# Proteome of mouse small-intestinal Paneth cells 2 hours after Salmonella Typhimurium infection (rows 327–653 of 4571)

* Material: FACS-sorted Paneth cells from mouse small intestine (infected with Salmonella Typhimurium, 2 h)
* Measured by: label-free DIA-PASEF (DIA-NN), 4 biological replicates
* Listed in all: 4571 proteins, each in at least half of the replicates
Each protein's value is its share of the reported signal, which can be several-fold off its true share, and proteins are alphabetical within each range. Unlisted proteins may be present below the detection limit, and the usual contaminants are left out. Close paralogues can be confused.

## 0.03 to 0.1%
* Abce1, ATP-binding cassette sub-family E member 1
* Abhd14b, Putative protein-lysine deacylase ABHD14B
* Actn1, Alpha-actinin-1
* Actr2, Actin-related protein 2
* Actr3, Actin-related protein 3
* Adk, Adenosine kinase
* Ak2, Adenylate kinase 2, mitochondrial
* Aldh18a1, Delta-1-pyrroline-5-carboxylate synthase
* Aldh6a1, Methylmalonate-semialdehyde/malonate-semialdehyde dehydrogenase [acylating], mitochondrial
* Aldh9a1, 4-trimethylaminobutyraldehyde dehydrogenase
* Alyref, THO complex subunit 4
* Anp32a, Acidic leucine-rich nuclear phosphoprotein 32 family member A
* Anxa5, Annexin A5
* Arpc1b, Actin-related protein 2/3 complex subunit 1B
* Arpc2, Actin-related protein 2/3 complex subunit 2
* Arpc4, Actin-related protein 2/3 complex subunit 4
* Asns, Asparagine synthetase [glutamine-hydrolyzing]
* Atp5f1c, ATP synthase F(1) complex subunit gamma, mitochondrial
* Atp5me, ATP synthase F(0) complex subunit e, mitochondrial
* Atp5pb, ATP synthase peripheral stalk subunit b, mitochondrial
* Atp5pf, ATP synthase peripheral stalk subunit F6, mitochondrial
* Atp5po, ATP synthase peripheral stalk subunit OSCP, mitochondrial
* Bcat2, Branched-chain-amino-acid aminotransferase, mitochondrial
* Ccl6, C-C motif chemokine 6
* Cct6a, T-complex protein 1 subunit zeta
* Cct8, T-complex protein 1 subunit theta
* Cdc42, Cell division control protein 42 homolog
* Chgb, Secretogranin-1
* Ckmt1, Creatine kinase U-type, mitochondrial
* Clta, Clathrin light chain A
* Cltc, Clathrin heavy chain 1
* Cnpy2, Protein canopy homolog 2
* Cope, Coatomer subunit epsilon
* Copz1, Coatomer subunit zeta-1
* Cps1, Carbamoyl-phosphate synthase [ammonia], mitochondrial
* Crip1, Cysteine-rich protein 1
* Cyb5a, Cytochrome b5
* Cyp2c40, Cytochrome P450 2C40
* Dars1, Aspartate--tRNA ligase, cytoplasmic
* Dpysl2, Dihydropyrimidinase-related protein 2
* Dynll1, Dynein light chain 1, cytoplasmic
* Eif2s2, Eukaryotic translation initiation factor 2 subunit 2
* Eif2s3x, Eukaryotic translation initiation factor 2 subunit 3, X-linked
* Eif3b, Eukaryotic translation initiation factor 3 subunit B
* Eif3c, Eukaryotic translation initiation factor 3 subunit C
* Eif3e, Eukaryotic translation initiation factor 3 subunit E
* Eif3g, Eukaryotic translation initiation factor 3 subunit G
* Eif3i, Eukaryotic translation initiation factor 3 subunit I
* Eif3j1, Eukaryotic translation initiation factor 3 subunit J-A
* Eif3k, Eukaryotic translation initiation factor 3 subunit K
* Eif3l, Eukaryotic translation initiation factor 3 subunit L
* Eif4e, Eukaryotic translation initiation factor 4E
* Eif4g1, Eukaryotic translation initiation factor 4 gamma 1
* Eif5, Eukaryotic translation initiation factor 5
* Erp29, Endoplasmic reticulum resident protein 29
* Esd, S-formylglutathione hydrolase
* Ewsr1, RNA-binding protein EWS
* Fabp2, Fatty acid-binding protein, intestinal
* Fasn, Fatty acid synthase
* Fbl, rRNA 2'-O-methyltransferase fibrillarin
* Fbp2, Fructose-1,6-bisphosphatase isozyme 2
* Fkbp1a, Peptidyl-prolyl cis-trans isomerase FKBP1A
* Fkbp4, Peptidyl-prolyl cis-trans isomerase FKBP4
* Gale, UDP-glucose 4-epimerase
* Ganab, Neutral alpha-glucosidase AB
* Gdpd1, Lysophospholipase D GDPD1
* Glo1, Lactoylglutathione lyase
* Gnao1, Guanine nucleotide-binding protein G(o) subunit alpha
* Gorasp2, Golgi reassembly-stacking protein 2
* Gpd1, Glycerol-3-phosphate dehydrogenase [NAD(+)], cytoplasmic
* Gpx2, Glutathione peroxidase 2
* Gstm1, Glutathione S-transferase Mu 1
* Gstt3, Glutathione S-transferase theta-3
* Hadh, Hydroxyacyl-coenzyme A dehydrogenase, mitochondrial
* Hadhb, Trifunctional enzyme subunit beta, mitochondrial
* Hdac1, Histone deacetylase 1
* Hdgf, Hepatoma-derived growth factor
* Hdlbp, Vigilin
* Hmgn2, Non-histone chromosomal protein HMG-17
* Hnrnpa1, Heterogeneous nuclear ribonucleoprotein A1
* Hnrnpc, Heterogeneous nuclear ribonucleoproteins C1/C2
* Hnrnpd, Heterogeneous nuclear ribonucleoprotein D0
* Hnrnpl, Heterogeneous nuclear ribonucleoprotein L
* Hspa9, Stress-70 protein, mitochondrial
* Idh2, Isocitrate dehydrogenase [NADP], mitochondrial
* Idh3a, Isocitrate dehydrogenase [NAD] subunit alpha, mitochondrial
* Itgb4, Integrin beta-4
* Itpr2, Inositol 1,4,5-trisphosphate-gated calcium channel ITPR2
* Lasp1, LIM and SH3 domain protein 1
* Lman1, Protein ERGIC-53
* Lmnb1, Lamin-B1
* Macroh2a1, Core histone macro-H2A.1
* Magt1, Dolichyl-diphosphooligosaccharide--protein glycosyltransferase subunit MAGT1
* Mif, Macrophage migration inhibitory factor
* Mtarc2, Mitochondrial amidoxime reducing component 2
* Mtatp8, ATP synthase F(0) complex subunit 8
* Mtpn, Myotrophin
* Muc13, Mucin-13
* Ndrg1, Protein NDRG1
* Nedd8, Ubiquitin-like protein NEDD8
* Nono, Non-POU domain-containing octamer-binding protein
* Nt5c, 5'(3')-deoxyribonucleotidase, cytosolic type
* Nucb2, Nucleobindin-2
* Oat, Ornithine aminotransferase, mitochondrial
* Odr4, Protein odr-4 homolog
* Ogdh, 2-oxoglutarate dehydrogenase complex component E1
* Pcbd1, Pterin-4-alpha-carbinolamine dehydratase
* Pdia2, Protein disulfide-isomerase A2
* Pdlim1, PDZ and LIM domain protein 1
* Pgam1, Phosphoglycerate mutase 1
* Pgd, 6-phosphogluconate dehydrogenase, decarboxylating
* Pgm2, Phosphopentomutase
* Pgm3, Phosphoacetylglucosamine mutase
* Pgrmc1, Membrane-associated progesterone receptor component 1
* Pklr, Pyruvate kinase PKLR
* Prdx3, Thioredoxin-dependent peroxide reductase, mitochondrial
* Psmc2, 26S proteasome regulatory subunit 7
* Psme1, Proteasome activator complex subunit 1
* Psme2, Proteasome activator complex subunit 2
* Ptges3, Prostaglandin E synthase 3
* Ptgr1, Prostaglandin reductase 1
* Ptms, Parathymosin
* Rab11b, Ras-related protein Rab-11B
* Rab14, Ras-related protein Rab-14
* Rars1, Arginine--tRNA ligase, cytoplasmic
* Rbmxl1, RNA binding motif protein, X-linked-like-1
* Rheb, GTP-binding protein Rheb
* Rnh1, Ribonuclease inhibitor
* Rnpep, Aminopeptidase B
* Rpl39, Large ribosomal subunit protein eL39
* Sars1, Serine--tRNA ligase, cytoplasmic
* Sdf2l1, Stromal cell-derived factor 2-like protein 1
* Sec13, Protein SEC13 homolog
* Sec22b, Vesicle-trafficking protein SEC22b
* Sec31a, Protein transport protein Sec31A
* Serpinb6, Serpin B6
* Set, Protein SET
* Sfpq, Splicing factor, proline- and glutamine-rich
* Sgsm3, Small G protein signaling modulator 3
* Sh3bgrl3, SH3 domain-binding glutamic acid-rich-like protein 3
* Spcs1, Signal peptidase complex subunit 1
* Sri, Sorcin
* Srm, Spermidine synthase
* Srp54, Signal recognition particle subunit SRP54
* Srp68, Signal recognition particle subunit SRP68
* Srp9, Signal recognition particle 9 kDa protein
* Srsf3, Serine/arginine-rich splicing factor 3
* St13, Hsc70-interacting protein
* Sub1, Activated RNA polymerase II transcriptional coactivator p15
* Suclg1, Succinate--CoA ligase [ADP/GDP-forming] subunit alpha, mitochondrial
* Sumo1, Small ubiquitin-related modifier 1
* Sumo2, Small ubiquitin-related modifier 2
* Swap70, Switch-associated protein 70
* Syncrip, Heterogeneous nuclear ribonucleoprotein Q
* Sypl1, Synaptophysin-like protein 1
* Tars1, Threonine--tRNA ligase 1, cytoplasmic
* Tcp1, T-complex protein 1 subunit alpha
* Tgm2, Protein-glutamine gamma-glutamyltransferase 2
* Tm9sf3, Transmembrane 9 superfamily member 3
* Tmem214, Transmembrane protein 214
* Tmpo, Lamina-associated polypeptide 2, isoforms alpha/zeta
* Tpm1, Tropomyosin alpha-1 chain
* Tpm3, Tropomyosin alpha-3 chain
* Trap1, Heat shock protein 75 kDa, mitochondrial
* Tspan8, Tetraspanin-8
* Tubb6, Tubulin beta-6 chain
* Tufm, Elongation factor Tu, mitochondrial
* Ube2l3, Ubiquitin-conjugating enzyme E2 L3
* Ube2n, Ubiquitin-conjugating enzyme E2 N
* Ufc1, Ubiquitin-fold modifier-conjugating enzyme 1
* Ufl1, E3 UFM1-protein ligase 1
* Uggt1, UDP-glucose:glycoprotein glucosyltransferase 1
* Vapa, Vesicle-associated membrane protein-associated protein A
* Ybx3, Y-box-binding protein 3
* Ywhab, 14-3-3 protein beta/alpha

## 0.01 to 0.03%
* Acadl, Long-chain specific acyl-CoA dehydrogenase, mitochondrial
* Acat1, Acetyl-CoA acetyltransferase, mitochondrial
* Acly, ATP-citrate synthase
* Acp1, Low molecular weight phosphotyrosine protein phosphatase
* Aifm1, Apoptosis-inducing factor 1, mitochondrial
* Aldh3a2, Aldehyde dehydrogenase family 3 member A2
* Alg5, Dolichyl-phosphate beta-glucosyltransferase
* Ang, Angiogenin
* Arpc3, Actin-related protein 2/3 complex subunit 3
* Atic, Bifunctional purine biosynthesis protein ATIC
* Atp13a1, Endoplasmic reticulum transmembrane helix translocase
* Atp1b1, Sodium/potassium-transporting ATPase subunit beta-1
* Atp5f1d, ATP synthase F(1) complex subunit delta, mitochondrial
* Atp5if1, ATPase inhibitor, mitochondrial
* Atp5pd, ATP synthase peripheral stalk subunit d, mitochondrial
* Atp6v1b2, V-type proton ATPase subunit B, brain isoform
* Atp6v1e1, V-type proton ATPase subunit E 1
* Bdh1, D-beta-hydroxybutyrate dehydrogenase, mitochondrial
* Bpnt1, 3'(2'),5'-bisphosphate nucleotidase 1
* Cap1, Adenylyl cyclase-associated protein 1
* Capza1, F-actin-capping protein subunit alpha-1
* Capza2, F-actin-capping protein subunit alpha-2
* Capzb, F-actin-capping protein subunit beta
* Cct2, T-complex protein 1 subunit beta
* Cct3, T-complex protein 1 subunit gamma
* Cct4, T-complex protein 1 subunit delta
* Cct5, T-complex protein 1 subunit epsilon
* Cct7, T-complex protein 1 subunit eta
* Cdc123, Translation initiation factor eIF2 assembly protein
* Cdh17, Cadherin-17
* Cdk5rap3, CDK5 regulatory subunit-associated protein 3
* Cdv3, Protein CDV3
* Chdh, Choline dehydrogenase, mitochondrial
* Chga, Chromogranin-A
* Clic1, Chloride intracellular channel protein 1
* Cltb, Clathrin light chain B
* Cnbp, CCHC-type zinc finger nucleic acid binding protein
* Coro1b, Coronin-1B
* Cox5b, Cytochrome c oxidase subunit 5B, mitochondrial
* Cox6b1, Cytochrome c oxidase subunit 6B1
* Cox7a2, Cytochrome c oxidase subunit 7A2, mitochondrial
* Creld2, Protein disulfide isomerase Creld2
* Csnk2a1, Casein kinase II subunit alpha
* Ctnna1, Catenin alpha-1
* Ctnnd1, Catenin delta-1
* Cyb5r3, NADH-cytochrome b5 reductase 3
* Dad1, Dolichyl-diphosphooligosaccharide--protein glycosyltransferase subunit DAD1
* Dclk1, Serine/threonine-protein kinase DCLK1
* Ddx39b, Spliceosome RNA helicase Ddx39b
* Dhrs7, Dehydrogenase/reductase SDR family member 7
* Dhx9, ATP-dependent RNA helicase A
* Dld, Dihydrolipoyl dehydrogenase, mitochondrial
* Dnajb11, DnaJ homolog subfamily B member 11
* Dnajc8, DnaJ homolog subfamily C member 8
* Edc4, Enhancer of mRNA-decapping protein 4
* Eef1e1, Eukaryotic translation elongation factor 1 epsilon-1
* Eif1a, Eukaryotic translation initiation factor 1A
* Eif3d, Eukaryotic translation initiation factor 3 subunit D
* Eif3f, Eukaryotic translation initiation factor 3 subunit F
* Eif4b, Eukaryotic translation initiation factor 4B
* Eif4h, Eukaryotic translation initiation factor 4H
* Eif6, Eukaryotic translation initiation factor 6
* Etfa, Electron transfer flavoprotein subunit alpha, mitochondrial
* Etfb, Electron transfer flavoprotein subunit beta
* Farsa, Phenylalanine--tRNA ligase alpha subunit
* Galnt4, Polypeptide N-acetylgalactosaminyltransferase 4
* Galnt7, N-acetylgalactosaminyltransferase 7
* Gars1, Glycine--tRNA ligase
* Glud1, Glutamate dehydrogenase 1, mitochondrial
* Gnb2, Guanine nucleotide-binding protein G(I)/G(S)/G(T) subunit beta-2
* Gne, Bifunctional UDP-N-acetylglucosamine 2-epimerase/N-acetylmannosamine kinase
* Golm1, Golgi membrane protein 1
* Grhpr, Glyoxylate reductase/hydroxypyruvate reductase
* Gspt1, Eukaryotic peptide chain release factor GTP-binding subunit ERF3A
* Gstm2, Glutathione S-transferase Mu 2
* Hadha, Trifunctional enzyme subunit alpha, mitochondrial
* Hars1, Histidine--tRNA ligase, cytoplasmic
* Hnrnph1, Heterogeneous nuclear ribonucleoprotein H
* Hnrnpul2, Heterogeneous nuclear ribonucleoprotein U-like protein 2
* Hsd17b12, Very-long-chain 3-oxoacyl-CoA reductase
* Hspa4, Heat shock 70 kDa protein 4
* Iars1, Isoleucine--tRNA ligase, cytoplasmic
* Immt, MICOS complex subunit Mic60
* Impa1, Inositol monophosphatase 1
* Irf3, Interferon regulatory factor 3
* Kars1, Lysine--tRNA ligase
* Lap3, Cytosol aminopeptidase
* Lars1, Leucine--tRNA ligase, cytoplasmic
* Lima1, LIM domain and actin-binding protein 1
* Lman2, Vesicular integral-membrane protein VIP36
* Magoh, Protein mago nashi homolog
* Mapk1, Mitogen-activated protein kinase 1
* Mbnl2, Muscleblind-like protein 2
* Mogs, Mannosyl-oligosaccharide glucosidase
* Mpp7, MAGUK p55 subfamily member 7
* Myo6, Unconventional myosin-VI
* Myo7b, Unconventional myosin-VIIb
* Ndufa8, NADH dehydrogenase [ubiquinone] 1 alpha subcomplex subunit 8
* Nln, Neurolysin, mitochondrial
* Nmt1, Glycylpeptide N-tetradecanoyltransferase 1
* Nsfl1c, NSFL1 cofactor p47
* Nup98, Nuclear pore complex protein Nup98-Nup96
* Ola1, Obg-like ATPase 1
* Pdha1, Pyruvate dehydrogenase E1 component subunit alpha, somatic form, mitochondrial
* Phb1, Prohibitin 1
* Phb2, Prohibitin-2
* Pnliprp2, Pancreatic lipase-related protein 2
* Pnp, Purine nucleoside phosphorylase
* Prdx5, Peroxiredoxin-5, mitochondrial
* Preb, Guanine nucleotide-exchange factor SEC12
* Qdpr, Dihydropteridine reductase
* Rab1b, Ras-related protein Rab-1B
* Rab7a, Ras-related protein Rab-7a
* Rac1, Ras-related C3 botulinum toxin substrate 1
* Ranbp1, Ran-specific GTPase-activating protein
* Rap1b, Ras-related protein Rap-1b
* Rcc2, Protein RCC2
* Rcn1, Reticulocalbin-1
* Rpl22l1, Ribosomal protein eL22-like 1
* Rps6ka3, Ribosomal protein S6 kinase alpha-3
* Rtcb, RNA-splicing ligase RtcB homolog
* Sacm1l, Phosphatidylinositol-3-phosphatase SAC1
* Samhd1, Deoxynucleoside triphosphate triphosphohydrolase SAMHD1
* Sar1b, Small COPII coat GTPase SAR1B
* Sdha, Succinate dehydrogenase [ubiquinone] flavoprotein subunit, mitochondrial
* Sdhb, Succinate dehydrogenase [ubiquinone] iron-sulfur subunit, mitochondrial
* Sec62, Translocation protein SEC62
* Sfxn1, Sideroflexin-1
* Sh3bgrl, Adapter Sh3bgrl
* Snf8, Vacuolar-sorting protein SNF8
* Srpra, Signal recognition particle receptor subunit alpha
* Srsf7, Serine/arginine-rich splicing factor 7
* Stip1, Stress-induced-phosphoprotein 1
* Stt3b, Dolichyl-diphosphooligosaccharide--protein glycosyltransferase subunit STT3B
* Suclg2, Succinate--CoA ligase [GDP-forming] subunit beta, mitochondrial
* Tardbp, TAR DNA-binding protein 43
* Tm9sf2, Transmembrane 9 superfamily member 2
* Tmed3, Transmembrane emp24 domain-containing protein 3
* Tmed4, Transmembrane emp24 domain-containing protein 4
* Tmsb4x, Thymosin beta-4
* Tpd52, Tumor protein D52
* Tram1, Translocating chain-associated membrane protein 1
* Twf1, Twinfilin-1
* Txndc17, Thioredoxin domain-containing protein 17
* Txnl1, Thioredoxin-like protein 1
* Uba5, Ubiquitin-like modifier-activating enzyme 5
* Ufm1, Ubiquitin-fold modifier 1
* Uqcrc2, Cytochrome b-c1 complex subunit 2, mitochondrial
* Uqcrfs1, Cytochrome b-c1 complex subunit Rieske, mitochondrial
* Vat1, Synaptic vesicle membrane protein VAT-1 homolog
* Wdr1, WD repeat-containing protein 1
* Yars1, Tyrosine--tRNA ligase, cytoplasmic